## TGGT1_308860 – Uncharacterized protein, Toxoplasma gondii [S7UT19]

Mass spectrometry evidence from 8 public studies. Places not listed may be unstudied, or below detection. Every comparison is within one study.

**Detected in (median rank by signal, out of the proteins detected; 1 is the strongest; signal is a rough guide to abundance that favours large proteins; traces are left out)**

• tachyzoites | #360 of 4400 (3 studies, 350 to 370)
• cultured cells | #380 of 2600 (1 study)

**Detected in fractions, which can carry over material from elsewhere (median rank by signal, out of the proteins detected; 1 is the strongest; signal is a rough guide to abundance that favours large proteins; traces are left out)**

• tachyzoites, cytoskeleton | #85 of 980 (1 study)

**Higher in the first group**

• Toxoplasma gondii infection vs uninfected [cultured human cells]: quantified only in infected (n=6)

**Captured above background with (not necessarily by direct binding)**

• FRM1-TurboID biotinylation vs parental strain without TurboID [streptavidin pull-downs from Toxoplasma gondii RH tachyzoites grown in human fibroblasts]: quantified only in FRM1-TurboID (n=3)
• TgTEP-TurboID vs wild type, 30 min biotin [streptavidin pull-downs of biotinylated proteins from Toxoplasma gondii RH tachyzoites]: 13-fold (n=3)